Os05g0535700 protein (Os05g0535700), Oryza sativa [Q6L5I8]

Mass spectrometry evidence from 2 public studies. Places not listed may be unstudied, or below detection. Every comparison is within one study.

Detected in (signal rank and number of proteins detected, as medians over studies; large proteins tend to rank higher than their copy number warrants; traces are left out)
• seed | #2800 of 6000 (1 study)
• seedling | #2700 of 4200 (1 study)

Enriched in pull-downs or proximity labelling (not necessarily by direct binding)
• pull-down from GPX1-overexpressing line vs wild type [pull-downs from native extracts of 2-week-old rice seedlings]: 2.9× (n=3)